Title: pvalb3 Parvalbumin, Danio rerio [Q7ZT36]

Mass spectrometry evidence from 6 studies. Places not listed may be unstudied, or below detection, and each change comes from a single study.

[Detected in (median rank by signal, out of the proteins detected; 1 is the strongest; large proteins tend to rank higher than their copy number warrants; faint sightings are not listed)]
larval trunk: no. 330 of 5700 (1 study)
eye: no. 360 of 2700 (1 study)
atrium: no. 510 of 5300 (1 study)
testis: no. 440 of 1100 (1 study)
ventricle: no. 1700 of 5000 (1 study)
liver: no. 1800 of 3000 (2 studies, 470 to 3100)

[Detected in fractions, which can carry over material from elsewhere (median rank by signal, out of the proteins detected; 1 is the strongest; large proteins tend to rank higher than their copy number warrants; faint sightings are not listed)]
skeletal muscle, mitochondria: no. 61 of 1100 (1 study)